**Juniperic acid**

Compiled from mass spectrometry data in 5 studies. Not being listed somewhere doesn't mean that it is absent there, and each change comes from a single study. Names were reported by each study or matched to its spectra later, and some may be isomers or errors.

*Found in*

* bulb (Allium sativum): 1 study
* head (Drosophila melanogaster): 1 study
* cultured cells (Eggerthella lenta): 1 study
* fruit (Fragaria x ananassa): 1 study
* cultured cells (Fusobacterium nucleatum): 1 study
* blood plasma (Homo sapiens): 1 study
* leaf (Lactuca sativa): 1 study
* fruit (Malus domestica): 1 study
* feces (Mus musculus): 1 study
* leaf (Ocimum basilicum): 1 study
* feces (microbial community with Homo sapiens): 1 study